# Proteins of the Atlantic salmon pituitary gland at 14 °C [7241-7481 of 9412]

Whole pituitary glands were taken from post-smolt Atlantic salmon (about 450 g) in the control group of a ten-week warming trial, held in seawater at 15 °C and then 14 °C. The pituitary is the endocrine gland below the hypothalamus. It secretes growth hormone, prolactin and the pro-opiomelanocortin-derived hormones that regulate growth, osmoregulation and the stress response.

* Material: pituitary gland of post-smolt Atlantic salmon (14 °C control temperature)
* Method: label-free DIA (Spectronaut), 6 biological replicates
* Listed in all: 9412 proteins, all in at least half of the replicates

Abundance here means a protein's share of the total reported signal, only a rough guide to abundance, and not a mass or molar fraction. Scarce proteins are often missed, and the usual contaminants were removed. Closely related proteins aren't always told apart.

LOC106609199 (Neural Wiskott-Aldrich syndrome protein-like isoform X1): 6.4 ppm; LOC106584534 (Golgi apparatus protein 1): 6.4 ppm, seen in 5 of 6; STAR5 (StAR-related lipid transfer protein 5): 6.4 ppm, seen in 5 of 6; LOC106610785 (AT-rich interactive domain-containing protein 1B-like isoform X1): 6.4 ppm, seen in 5 of 6; LOC106565841 (Membrane-associated guanylate kinase, WW and PDZ domain-containing protein 1-like isoform X1): 6.4 ppm; LOC106580174 (Synaptotagmin-11-like): 6.4 ppm, seen in 5 of 6; LOC106568813 (Collagen alpha-1(XI) chain-like isoform X1): 6.4 ppm; LOC106591766 (Synaptopodin-like): 6.4 ppm; LOC106607642 (creatine kinase): 6.4 ppm; LOC100192335 (Prop-1-like homeobox protein): 6.4 ppm, seen in 5 of 6; LOC106603512 (Mitochondrial import inner membrane translocase subunit TIM22): 6.4 ppm, seen in 5 of 6; LOC106581101 (RNA-binding protein 7-like): 6.4 ppm; LOC106573651 (sphingomyelin phosphodiesterase): 6.4 ppm, seen in 5 of 6; LOC100195964 (Transducin beta-like protein 3): 6.4 ppm, seen in 5 of 6; LOC106562961 (Noelin-like isoform X1): 6.4 ppm, seen in 5 of 6; LOC100196653 (Testis enhanced gene transcript (BAX inhibitor 1) isoform X1): 6.4 ppm; tmem63c (Calcium permeable stress-gated cation channel 1): 6.4 ppm, seen in 5 of 6; LOC106603068 (Serine/arginine repetitive matrix protein 1-like isoform X1): 6.4 ppm, seen in 5 of 6; TUSC2 (Tumor suppressor candidate 2): 6.4 ppm, seen in 5 of 6; k0020 (K0020 protein isoform X1): 6.4 ppm; mrpl3 (39S ribosomal protein L3, mitochondrial): 6.4 ppm, seen in 5 of 6; LOC106589493 (Myosin-16-like isoform X1): 6.4 ppm, seen in 5 of 6; LOC106568124 (Complement C1q-like protein 2): 6.4 ppm.
LOC106596990 (ubiquitinyl hydrolase 1): 6.4 ppm, seen in 5 of 6; LOC106583849 (Adhesive plaque matrix protein-like): 6.4 ppm, seen in 4 of 6; LOC106612280 (Shootin-1): 6.4 ppm, seen in 5 of 6; LOC106576976 (Heme-binding protein 2-like): 6.4 ppm, seen in 5 of 6; amacr (Alpha-methylacyl-CoA racemase): 6.4 ppm; eed (Polycomb protein EED): 6.3 ppm; LOC106564362 (Stress-induced-phosphoprotein 1-like): 6.3 ppm, seen in 5 of 6; LOC106574405 (Ras-related protein Rab-9A-like): 6.3 ppm, seen in 4 of 6; LOC106576176 (Protein SCO2 homolog, mitochondrial-like): 6.3 ppm; cssa10h19orf25 (UPF0449 protein C19orf25 homolog): 6.3 ppm, seen in 5 of 6; LOC106560851 (GTP-binding protein SAR1b-like): 6.3 ppm; LOC106607500 (WAS/WASL-interacting protein family member 2-like): 6.3 ppm, seen in 5 of 6; LOC106595143 (UTP--glucose-1-phosphate uridylyltransferase): 6.3 ppm; LOC106583950 (Tyrosine-protein kinase receptor): 6.3 ppm; LOC106598210 (Huntingtin-like): 6.3 ppm; LOC106585527 (RIMS-binding protein 2-like): 6.3 ppm, seen in 5 of 6; LOC106613084 (Neurofibromin-like isoform X1): 6.3 ppm; LOC106586451 (Neuroblast differentiation-associated protein AHNAK-like): 6.3 ppm, seen in 5 of 6; LOC106570794 (RNA-binding protein 47): 6.3 ppm; LOC106571624 (Kelch repeat and BTB domain-containing protein 11-like): 6.3 ppm; KTI12 (KTI12 homolog): 6.3 ppm; LOC106580373 (Probable E3 ubiquitin-protein ligase HECTD4 isoform X1): 6.3 ppm, seen in 5 of 6; LOC106604458 (Cytochrome c oxidase assembly protein COX15 homolog): 6.3 ppm.
LOC106570467 (Protein-serine/threonine kinase): 6.3 ppm; LOC106603934 (Calcium/calmodulin-dependent protein kinase kinase 1-like isoform X1): 6.3 ppm, seen in 5 of 6; iba57 (Transferase CAF17, mitochondrial): 6.3 ppm; LOC106580119 (Endosome-associated-trafficking regulator 1): 6.3 ppm; LOC106600868 (Sodium channel protein): 6.3 ppm, seen in 5 of 6; LOC106611760 (Atlastin-3-like isoform X1): 6.3 ppm; LOC106594280 (Solute carrier family 35 member G2-like): 6.3 ppm, seen in 5 of 6; TRM61 (tRNA (adenine(58)-N(1))-methyltransferase catalytic subunit TRMT61A): 6.3 ppm; LOC106583764 (Arf-GAP with coiled-coil, ANK repeat and PH domain-containing protein): 6.3 ppm; caap1 (Caspase activity and apoptosis inhibitor 1 isoform X1): 6.3 ppm, seen in 5 of 6; nol9 (Polynucleotide 5'-hydroxyl-kinase NOL9 isoform X1): 6.3 ppm, seen in 5 of 6; LOC106597163 (Glutamate receptor-interacting protein 1-like): 6.3 ppm, seen in 5 of 6; LOC106600878 (Protein FAM171A2-like): 6.3 ppm; ift46 (Intraflagellar transport protein 46 homolog): 6.2 ppm; MOSC1 (MOSC domain-containing protein 1, mitochondrial): 6.2 ppm; LOC106566938 (Choline/ethanolaminephosphotransferase 1-like): 6.2 ppm, seen in 4 of 6; LOC106603378 (Cohesin subunit SA): 6.2 ppm; impdh2 (Inosine-5'-monophosphate dehydrogenase): 6.2 ppm; srbd1 (S1 RNA-binding domain-containing protein 1 isoform X1): 6.2 ppm, seen in 5 of 6; LOC106578844 (RPE-retinal G protein-coupled receptor-like): 6.2 ppm, seen in 5 of 6; scn4a (Sodium channel protein): 6.2 ppm; elac1 (Zinc phosphodiesterase ELAC protein 1): 6.2 ppm, seen in 5 of 6; LOC106574072 (Syntaxin-6-like isoform X1): 6.2 ppm, seen in 5 of 6.
LOC106589513 (C-Jun-amino-terminal kinase-interacting protein 4-like isoform X1): 6.2 ppm; LOC106590542 (Contactin-associated protein-like 2): 6.2 ppm, seen in 5 of 6; GPX7 (Glutathione peroxidase): 6.2 ppm; LOC106577492 (GrpE protein homolog): 6.2 ppm; LOC106612040 (Fibrinogen-like protein 1): 6.2 ppm; LOC106583145 (Collagen alpha-1(VII) chain-like): 6.2 ppm, seen in 5 of 6; idua (Alpha-L-iduronidase isoform X1): 6.2 ppm, seen in 5 of 6; LOC106574258 (Chloride channel protein): 6.2 ppm, seen in 5 of 6; LOC106591868 (Probable N-acetyltransferase camello): 6.2 ppm, seen in 5 of 6; LOC106566365 (Sortilin-like): 6.2 ppm; LOC106560490 (Dedicator of cytokinesis protein 7-like): 6.2 ppm; MOL2A (MOB kinase activator 3A-like): 6.2 ppm; LOC106578800 (Calpain-2 catalytic subunit-like): 6.2 ppm, seen in 5 of 6; LOC106566910 (Signal peptide, CUB and EGF-like domain-containing protein 3 isoform X1): 6.2 ppm; LOC106565827 (Protein kinase C): 6.2 ppm, seen in 5 of 6; lsr (Lipolysis-stimulated lipoprotein receptor isoform X1): 6.2 ppm, seen in 5 of 6; LPP1 (Lipid phosphate phosphohydrolase 1): 6.2 ppm; LOC106566202 (Cullin-associated NEDD8-dissociated protein 1-like): 6.1 ppm, seen in 5 of 6; LOC106563108 (Corticotropin-releasing factor-binding protein): 6.1 ppm, seen in 5 of 6; nol8 (Nucleolar protein 8 isoform X1): 6.1 ppm; ciao1b (Probable cytosolic iron-sulfur protein assembly protein ciao1-B): 6.1 ppm; SMN1 (Survival motor neuron protein 1): 6.1 ppm; rpap1 (RNA polymerase II-associated protein 1): 6.1 ppm.
LOC106582748 (Importin-9-like): 6.1 ppm; kank1 (KN motif and ankyrin repeat domain-containing protein 1 isoform X2): 6.1 ppm; LOC106600427 (Niemann-Pick C1 protein-like): 6.1 ppm; LOC106613944 (Protein-glutamine gamma-glutamyltransferase K-like): 6.1 ppm; LOC106601338 (Thioredoxin, mitochondrial-like isoform X1): 6.1 ppm, seen in 5 of 6; THAS (Thromboxane-A synthase): 6.1 ppm; LOC106561204 (Semaphorin-3ab-like isoform X1): 6.1 ppm, seen in 5 of 6; LOC106600673 (G-protein coupled receptor family C group 5 member C-like isoform X1): 6.1 ppm, seen in 5 of 6; LOC106605405 (Endonuclease domain-containing 1 protein-like): 6.1 ppm, seen in 5 of 6; LOC106581761 (Neurabin-1-like isoform X1): 6.1 ppm; igsf8 (Immunoglobulin superfamily member 8): 6.1 ppm, seen in 5 of 6; DPOD2 (DNA polymerase delta subunit 2): 6.1 ppm, seen in 5 of 6; LOC106578639 (Sickle tail protein-like isoform X1): 6.1 ppm; DUS12 (protein-tyrosine-phosphatase): 6.1 ppm; LOC106578315 (MAGUK p55 subfamily member 2-like isoform X1): 6.1 ppm, seen in 5 of 6; PPIL3 (Peptidyl-prolyl cis-trans isomerase): 6.1 ppm, seen in 5 of 6; LOC106570418 (Protein tyrosine phosphatase type IVA 3): 6.1 ppm, seen in 5 of 6; bbs1 (Bardet-Biedl syndrome 1 protein isoform X1): 6.1 ppm, seen in 5 of 6; LOC106594412 (F-box only protein 7-like): 6.1 ppm, seen in 5 of 6; LOC106577270 (Prostaglandin reductase 1): 6.1 ppm; CND3 (Condensin complex subunit 3): 6.1 ppm; LOC106569982 (Carcinoembryonic antigen-related cell adhesion molecule 6-like): 6.1 ppm, seen in 5 of 6; LOC106574230 (WD repeat, SAM and U-box domain-containing protein 1): 6.1 ppm.
pi4k2b (Phosphatidylinositol 4-kinase type 2): 6.1 ppm, seen in 5 of 6; LOC100136541 (ISG15-like protein): 6.1 ppm, seen in 4 of 6; LOC106604877 (Protocadherin beta-16-like): 6.1 ppm, seen in 5 of 6; LOC106605297 (Uncharacterized protein LOC106605297): 6.1 ppm; LOC106600983 (Tectonin beta-propeller repeat-containing protein 2-like isoform X1): 6.1 ppm, seen in 5 of 6; LOC106587688 (Cell surface glycoprotein 1-like): 6.1 ppm; otoa (Otoancorin isoform X1): 6.1 ppm, seen in 4 of 6; stub1 (E3 ubiquitin-protein ligase CHIP): 6.1 ppm, seen in 5 of 6; LOC106603350 (39S ribosomal protein L48, mitochondrial-like isoform X2): 6.1 ppm, seen in 5 of 6; ubxn6 (UBX domain-containing protein 6 isoform X1): 6.1 ppm; VIAAT (Vesicular inhibitory amino acid transporter): 6.1 ppm, seen in 5 of 6; LOC106565177 (Voltage-dependent calcium channel subunit alpha-2/delta-2-like): 6.1 ppm; RL7L (60S ribosomal protein L7-like 1): 6 ppm, seen in 5 of 6; LOC106570188 (LIX1-like protein): 6 ppm; DHR12 (Dehydrogenase/reductase SDR family member 12): 6 ppm, seen in 3 of 6; LOC106569542 (Spindlin-W-like): 6 ppm; CHCH7 (Coiled-coil-helix-coiled-coil-helix domain-containing protein 7): 6 ppm, seen in 5 of 6; LOC106586754 (Serine protease 33-like): 6 ppm, seen in 5 of 6; LOC106569301 (Metal transporter): 6 ppm, seen in 5 of 6; LOC106575599 (Tensin-like): 6 ppm, seen in 5 of 6; LOC106586907 (Neuropathy target esterase-like isoform X1): 6 ppm, seen in 5 of 6; mrpl40 (39S ribosomal protein L40, mitochondrial isoform X1): 6 ppm, seen in 5 of 6; LOC106581183 (Autophagy protein 5): 6 ppm.
LOC106562285 (Dual specificity protein phosphatase 22-A-like isoform X1): 6 ppm; eif4e3 (Eukaryotic translation initiation factor 4E type 3): 6 ppm; LOC106599513 (Neuropilin-1a-like): 6 ppm, seen in 3 of 6; LOC106563760 (Stress-activated protein kinase JNK): 6 ppm, seen in 5 of 6; LOC106605752 (Brain-specific angiogenesis inhibitor 1-associated protein 2): 6 ppm, seen in 4 of 6; LOC106561308 (CD44 antigen): 6 ppm, seen in 5 of 6; nlrx1 (NLR family member X1 isoform X1): 6 ppm; LOC106610003 (Long-chain-fatty-acid--CoA ligase): 6 ppm, seen in 5 of 6; LOC106561615 (SH3 and multiple ankyrin repeat domains protein 2-like isoform X1): 6 ppm, seen in 4 of 6; ears2 (Probable glutamate--tRNA ligase, mitochondrial): 6 ppm; LOC106609766 (ATP synthase mitochondrial F1 complex assembly factor 2-like isoform X1): 6 ppm; LOC106612602 (Calpain-9-like isoform X1): 6 ppm, seen in 5 of 6; LOC106578486 (ATP-binding cassette sub-family D member 3-like): 6 ppm; ACS2L (Acetyl-coenzyme A synthetase): 6 ppm; LOC106576623 (5'-(N(7)-methylguanosine 5'-triphospho)-[mRNA] hydrolase): 6 ppm, seen in 5 of 6; mvk (Mevalonate kinase): 6 ppm; LOC106590570 (DnaJ homolog subfamily A member 3, mitochondrial-like isoform X1): 6 ppm, seen in 4 of 6; LOC106611641 (Choline transporter-like protein 1 isoform X1): 6 ppm; slc30a9 (Proton-coupled zinc antiporter SLC30A9, mitochondrial): 6 ppm; LOC106583629 (Plexin-B1-like isoform X1): 6 ppm; LOC106611569 (Probable carboxypeptidase X1 isoform X1): 6 ppm, seen in 5 of 6; LOC106569657 (Acyl-coenzyme A synthetase ACSM3, mitochondrial-like isoform X1): 6 ppm; LOC106570019 (Zinc finger MYM-type protein 4-like isoform X1): 6 ppm, seen in 5 of 6.
LOC106593433 (Protein NLRC3-like): 6 ppm, seen in 5 of 6; CJ125 (FucU homolog): 6 ppm; ccdc93 (Coiled-coil domain-containing protein 93): 6 ppm; LOC106608720 (Protein MB21D2-like): 6 ppm, seen in 5 of 6; LOC106563575 (Palmitoyltransferase): 6 ppm, seen in 4 of 6; TOP3B (DNA topoisomerase): 6 ppm, seen in 5 of 6; LOC106598624 (Galectin): 6 ppm, seen in 4 of 6; LOC106582389 (NEDD8-conjugating enzyme UBE2F-like): 6 ppm; LOC106600860 (MAGUK p55 subfamily member 2-like isoform X1): 6 ppm, seen in 5 of 6; RAB31 (Ras-related protein Rab-31): 5.9 ppm; LOC106567260 (DnaJ homolog subfamily C member 11-like isoform X1): 5.9 ppm; LOC106611227 (Proteasome activator complex subunit 4A-like): 5.9 ppm; LOC106604435 (Cullin-4B-like isoform X1): 5.9 ppm, seen in 5 of 6; LOC106589438 (Protein quaking-A-like): 5.9 ppm, seen in 5 of 6; LOC106568312 (Membrane-associated phosphatidylinositol transfer protein 2-like): 5.9 ppm, seen in 3 of 6; LOC106562119 (Solute carrier family 25 member 46): 5.9 ppm, seen in 5 of 6; LOC106561962 (Synaptotagmin-13-like): 5.9 ppm, seen in 4 of 6; LOC106578109 (Sodium/calcium exchanger 1-like): 5.9 ppm, seen in 4 of 6; hdac4 (Histone deacetylase): 5.9 ppm, seen in 5 of 6; LOC106567092 (Ganglioside-induced differentiation-associated protein 1-like 1): 5.9 ppm, seen in 5 of 6; LOC106564145 (Multivesicular body subunit 12A): 5.9 ppm; LOC106609564 (UHRF1-binding protein 1-like isoform X1): 5.9 ppm; trim67 (Tripartite motif-containing protein 67): 5.9 ppm, seen in 5 of 6.
LOC106581027 (Breast carcinoma-amplified sequence 3-like): 5.9 ppm; ISCA2 (Iron-sulfur cluster assembly 2 homolog, mitochondrial): 5.9 ppm, seen in 4 of 6; LOC106579090 (Tumor necrosis factor receptor superfamily member 16-like): 5.9 ppm, seen in 5 of 6; LOC106576330 (Forkhead box protein J2-like): 5.9 ppm; LOC106573487 (Ras-specific guanine nucleotide-releasing factor 1-like): 5.9 ppm, seen in 3 of 6; LOC106607934 (Retinol dehydrogenase 14-like): 5.9 ppm, seen in 5 of 6; LOC106587491 (Centriole, cilia and spindle-associated protein-like): 5.9 ppm, seen in 5 of 6; LOC106611764 (Cationic amino acid transporter 3-like): 5.9 ppm, seen in 3 of 6; LOC106566913 (UHRF1-binding protein 1-like): 5.9 ppm, seen in 4 of 6; LOC106600992 (RING-type E3 ubiquitin transferase): 5.9 ppm; LOC106607181 (Rho GTPase-activating protein 27-like isoform X1): 5.9 ppm; DDX41 (RNA helicase): 5.9 ppm; LOC106589933 (Calcineurin subunit B type 1-like): 5.9 ppm; ppp6r2 (Serine/threonine-protein phosphatase 6 regulatory subunit 2 isoform X1): 5.9 ppm, seen in 5 of 6; LOC106562448 (talin-2-like): 5.9 ppm, seen in 5 of 6; myd88 (Myeloid differentiation primary response protein MyD88): 5.9 ppm; LOC106570821 (Tight junction protein ZO-2-like): 5.9 ppm; LOC106569544 (SURP and G-patch domain-containing protein 1-like): 5.9 ppm; LOC106569887 (GTP-binding protein Rit1-like): 5.9 ppm; LOC106588461 (Microtubule-actin cross-linking factor 1-like isoform X1): 5.9 ppm; LOC106585272 (Membrane-associated phosphatidylinositol transfer protein 2-like isoform X1): 5.9 ppm, seen in 5 of 6; LOC106589082 (KH domain-containing, RNA-binding, signal transduction-associated protein 1-like): 5.9 ppm, seen in 5 of 6; KCTD6 (BTB/POZ domain-containing protein KCTD6): 5.9 ppm.
MPH6 (M-phase phosphoprotein 6): 5.9 ppm; LOC106570720 (Regulating synaptic membrane exocytosis protein 3-like): 5.9 ppm, seen in 5 of 6; LOC106600554 (Glycine-rich RNA-binding protein-like isoform X1): 5.9 ppm; LOC106578867 (WD repeat domain phosphoinositide-interacting protein 3-like): 5.9 ppm; LOC106562236 (Trichohyalin-like): 5.9 ppm; pan2 (PAN2-PAN3 deadenylation complex catalytic subunit PAN2): 5.9 ppm; LOC106571329 (receptor protein-tyrosine kinase): 5.9 ppm, seen in 5 of 6; LOC106580530 (non-specific serine/threonine protein kinase): 5.9 ppm, seen in 5 of 6; LOC106582085 (polynucleotide adenylyltransferase): 5.9 ppm, seen in 5 of 6; ccdc88a (Girdin): 5.9 ppm, seen in 5 of 6; homer3 (Homer protein homolog 3 isoform X1): 5.9 ppm; LOC106571501 (Nuclear receptor coactivator 7-like isoform X1): 5.9 ppm, seen in 5 of 6; LOC106569642 (small monomeric GTPase): 5.9 ppm; tlr3 (Toll-like receptor 3): 5.8 ppm; LOC106601881 (heme oxygenase (biliverdin-producing)): 5.8 ppm; LOC106560687 (Calcium signal-modulating cyclophilin ligand-like): 5.8 ppm, seen in 5 of 6; LOC106583900 (SH2B adapter protein 1-like): 5.8 ppm; LOC106572359 (V-set and transmembrane domain-containing protein 2-like protein): 5.8 ppm, seen in 5 of 6; LOC106583137 (Liprin-alpha-4-like isoform X1): 5.8 ppm, seen in 5 of 6; LOC106590393 (Armadillo repeat-containing protein 1): 5.8 ppm; LOC106608655 (Myb/SANT-like DNA-binding domain-containing protein 1 isoform X1): 5.8 ppm, seen in 5 of 6; crbn (Protein cereblon): 5.8 ppm, seen in 5 of 6; LOC106581260 (Ribosome biogenesis protein BMS1 homolog): 5.8 ppm, seen in 5 of 6.
rcn2 (Reticulocalbin-2): 5.8 ppm, seen in 5 of 6; STOM (Erythrocyte band 7 integral membrane protein): 5.8 ppm, seen in 5 of 6; CO8G (Complement component C8 gamma chain): 5.8 ppm; LOC106572636 (Prefoldin subunit 4): 5.8 ppm; LOC106567408 (Calcium/calmodulin-dependent protein kinase kinase 1-like isoform X1): 5.8 ppm; zcchc4 (rRNA N6-adenosine-methyltransferase ZCCHC4): 5.8 ppm; LOC106579350 (Wilms tumor protein 1-interacting protein-like isoform X1): 5.8 ppm; LOC106591789 (Coiled-coil domain-containing protein R3HCC1L-like isoform X1): 5.8 ppm; LOC106585546 (Synapsin-1-like isoform X1): 5.8 ppm, seen in 5 of 6; LOC106587947 (Tetraspanin): 5.8 ppm, seen in 5 of 6; LOC106576711 (Uncharacterized protein LOC106576711 isoform X1): 5.8 ppm, seen in 5 of 6.